Salt stress and the leaf proteome of the Brassica napus parental line MB1942

Plants of the oilseed rape line MB1942 were grown in half-strength Hoagland solution with or without 200 mM NaCl, and their leaves were compared. MB1942 is one parent of a hybrid that tolerates salt better, so this comparison shows how a less tolerant parent responds.

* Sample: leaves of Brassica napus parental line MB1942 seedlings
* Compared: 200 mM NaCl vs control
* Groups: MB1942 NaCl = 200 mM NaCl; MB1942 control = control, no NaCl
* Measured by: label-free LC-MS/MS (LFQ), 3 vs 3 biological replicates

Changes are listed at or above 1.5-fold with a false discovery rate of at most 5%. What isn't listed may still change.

Of 599 proteins compared, 9 were higher and 74 lower in “MB1942 NaCl” than in “MB1942 control”.

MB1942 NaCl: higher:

| Gene or accession | Protein name | Factor |
| --- | --- | --- |
| D1L8U6 | 30S ribosomal protein S15 | 24× |
| A0A078EZ90 | Hydroxypyruvate reductase | 11× |
| A0A078CMG3 | D-3-phosphoglycerate dehydrogenase 1 | 10× |
| A0A078DAB3 | GDP-mannose 3,5-epimerase GDP-Man 3,5-epimerase | 9.1× |
| A0A078FFY9 | T19F6.7 protein | 8.7× |
| A0A078C4U0 | Ketol-acid reductoisomerase | 6.5× |
| A0A078C8P7 | Thioredoxin-like protein | 6.5× |
| A0A078E1N0 | 3-phosphoshikimate 1-carboxyvinyltransferase | 4.9× |
| A0A078IG19 | Glyoxylate reductase 2 | 4.7× |

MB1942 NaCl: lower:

| Id | Protein name | Factor |
| --- | --- | --- |
| R4HEW0 | Epithiospecifier protein | 77× |
| A0A078CSV9 | Eukaryotic aspartyl protease family protein | 38× |
| A0A078CQZ8 | Plastid-lipid-associated protein 6 | 35× |
| A0A078FAI5 | Calvin cycle protein CP12-3 | 29× |
| A0A078H4F2 | Glycine cleavage system H protein 1 | 23× |
| A0A078EN13 | Superoxide dismutase | 21× |
| D1L8U3 | NAD(P)H-quinone oxidoreductase subunit I(EC 1.6.5.-) | 21× |
| A0A078FUJ1 | Probable plastid-lipid-associated protein 1 | 19× |
| V9M3R3 | Glutamine synthetase cytosolic isozyme 1-4 (EC 6.3.1.2) | 17× |
| A0A078FEH0 | Probable alpha-amylase 2 (EC 3.2.1.1) | 13× |
| A0A078CUH9 | 40S ribosomal protein S14-2 | 11× |
| A0A078HQX2 | Uridylyltransferase-like protein | 9.7× |
| A0A078BXJ1 | Probable glucan endo-1,3-beta-glucosidase BG3 (EC 3.2.1.39) | 9.2× |
| A0A0A7P8F0 | Beta carbonic anhydrase 4 (AtbCA4) (AtbetaCA4) (EC 4.2.1.1) | 9× |
| A0A078I219 | UDP-glucose pyrophosphorylase 2 | 9× |
| A0A078EKN6 | Glutamine synthetase cytosolic isozyme 1-1 | 8.4× |
| A0A078HBB1 | Chlorophyll a-b binding protein | 7.8× |
| P21241 | RuBisCO large subunit-binding protein subunit beta, chloroplastic | 6.7× |
| A0A078D5V6 | Peptidyl-prolyl cis-trans isomerase | 6.7× |
| A0A078J0K8 | Calvin cycle protein CP12-1(CP12 domain-containing protein 1) | 6.2× |
| A0A078FVI0 | Isocitrate dehydrogenase (EC 1.1.1.42) | 5.6× |
| A0A078I1Y7 | Malate dehydrogenase 2 | 4.8× |
| A0A078IS30 | Probable mediator of RNA polymerase II transcription subunit 37c | 4.5× |
| A0A078CLX0 | Probable carboxylesterase 13 | 4× |
| A0A078FSF5 | Protoporphyrinogen/coproporphyrinogen III oxidase | 4× |
| A0A078EKV8 | Probable lactoylglutathione lyase | 3.7× |
| A0A078GUT8 | Protochlorophyllide reductase B (EC 1.3.1.33) | 3.5× |
| A0A078GPG4 | CAP160 protein | 3.3× |
| A0A078FMN3 | Dihydrolipoamide acetyltransferase | 2.7× |
| Q94IA5 | Glutamate dehydrogenase 2 | 2.1× |

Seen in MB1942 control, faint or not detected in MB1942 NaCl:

| Gene or accession | Protein | Replicates detected |
| --- | --- | --- |
| A0A078HH45 | Phosphoglycolate phosphatase 1B(EC 3.1.3.18) | 3/3 |
| D1L8Q5 | Cytochrome b559 subunit alpha | 3/3 |
| A0A078EL46 | CDP-diacylglycerol--inositol 3-phosphatidyltransferase 1 | 3/3 |
| A0A078FC13 | Tyrosine transaminase family protein | 3/3 |
| A0A078H0T9 | Cysteine synthase | 3/3 |
| Q9S9G0 | Glutamine synthetase cytosolic isozyme 1-3 (GS1) (EC 6.3.1.2) | 3/3 |
| A0A078FDP4 | Glucose-6-phosphate isomerase 1(GPI 1) (EC 5.3.1.9) | 3/3 |
| O48563 | Probable mediator of RNA polymerase II transcription subunit 37e | 3/3 |
| A0A078HP93 | Putative alpha-xylosidase 2 (EC 3.2.1.177) | 3/3 |
| A0A078EBY3 | Putative receptor-interacting protein | 3/3 |
| P93063 | GDSL esterase/lipase | 3/3 |
| A0A078CX41 | DEAD-box ATP-dependent RNA helicase 3 | 3/3 |
| A0A078FEB8 | Uncharacterized protein At5g02240 | 3/3 |
| A0A078DGS9 | EP1-like glycoprotein 2 | 3/3 |
| A0A078H3X2 | Sucrose-6F-phosphate phosphohydrolase 2 | 3/3 |
| A0A078FU03 | Peroxiredoxin-2B (EC 1.11.1.15) | 3/3 |
| A0A078FDA9 | Selenium-binding protein 1 | 3/3 |
| A0A078H525 | Coproporphyrinogen-III oxidase 1 | 3/3 |
| A0A078C4B3 | Bifunctional L-3-cyanoalanine synthase/cysteine synthase C1 | 3/3 |
| A0A078I4Y4 | Tubulin alpha-3 chain | 3/3 |
| A0A078HT82 | Adenylate kinase family protein | 3/3 |
| Q6YSJ8 | NADH dehydrogenase subunit 9 (Nad9) | 3/3 |
| A0A078BXJ8 | Adenylosuccinate synthetase | 3/3 |
| A0A078GPT4 | Desiccation-related protein | 3/3 |
| A0A078CEH0 | Annexin D1 | 3/3 |
| A0A078EX91 | F10K1.25 protein | 3/3 |
| A0A078IX51 | Cell division control protein 48 homolog A (AtCDC48a) | 3/3 |
| A0A0H4AKW3 | Gamma-aminobutyrate transaminase POP2 (EC 2.6.1.96) | 3/3 |
| A0A078EWE0 | Leucine-rich repeat (LRR) family protein | 3/3 |
| A0A078J1V7 | NAD(P)-linked oxidoreductase superfamily protein | 3/3 |
| A0A078DDT7 | Metacaspase-4 | 3/3 |
| A0A078DSM2 | Actin-8 | 3/3 |
| A0A078D820 | 5-methyltetrahydropteroyltriglutamate--homocysteine methyltransferase 2 | 3/3 |
| A0A078G2K1 | Remorin (DNA-binding protein) | 3/3 |
| A0A078DXL8 | Puromycin-sensitive aminopeptidase | 3/3 |
| A0A078IMD0 | NAD-dependent malic enzyme 2 (EC 1.1.1.39) | 3/3 |
| A0A078J0S8 | Probable cinnamyl alcohol dehydrogenase 9 (AtCAD9) (EC 1.1.1.195) | 3/3 |
| A0A078DII3 | PsbP domain-containing protein 4 | 3/3 |
| A0A078E9I5 | 17.8 kDa class I heat shock protein | 3/3 |
| A0A078GLU9 | 6-phosphogluconate dehydrogenase(EC 1.1.1.44) | 3/3 |
| A0A078D139 | Peroxidase | 3/3 |
| A0A078CHH0 | AIG2-like protein A | 3/3 |
| A0A078IVN3 | Protein STRICTOSIDINE SYNTHASE-LIKE 9 (AtSSL9) | 3/3 |
| A0A078H5V1 | Subtilisin-like protease SBT1.4 (EC 3.4.21.-) | 3/3 |

Decreases dominate and include chlorophyll-biosynthesis enzymes (protoporphyrinogen oxidase, protochlorophyllide reductase B) and TCA-cycle and pyruvate dehydrogenase components (isocitrate dehydrogenase, dihydrolipoamide acetyltransferase). Several photosynthesis-related proteins also fall, including a light-harvesting chlorophyll a-b binding protein and CP12 Calvin cycle regulators, as do superoxide dismutase and cytosolic glutamine synthetases. Among the few increases are the photorespiratory enzymes hydroxypyruvate reductase and glyoxylate reductase 2, along with serine and branched-chain amino acid biosynthesis enzymes.